HIT1 – Protein HIT1, Saccharomyces cerevisiae

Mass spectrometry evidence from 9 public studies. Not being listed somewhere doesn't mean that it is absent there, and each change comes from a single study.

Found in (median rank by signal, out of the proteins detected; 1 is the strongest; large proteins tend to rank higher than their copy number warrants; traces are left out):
* cultured cells; #2300 of 4100 (7 studies, 1500 to 3300)

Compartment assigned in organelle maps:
* nucleus; yeast cells

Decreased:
* 46 °C for 30 min vs 25 °C, in soluble fraction of Saccharomyces cerevisiae cultures: 3.6-fold (n=3)